== GPT2 (alanine transaminase), Bos taurus ==

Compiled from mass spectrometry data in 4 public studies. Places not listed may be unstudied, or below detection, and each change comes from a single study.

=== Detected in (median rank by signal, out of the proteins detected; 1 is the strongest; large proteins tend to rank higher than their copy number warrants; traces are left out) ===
submandibular gland | rank 1800 of 3100 (1 study)
arcuate nucleus | rank 2300 of 4300 (1 study)
rumen epithelium | rank 2100 of 3000 (1 study)
kidney | rank 3000 of 5200 (1 study)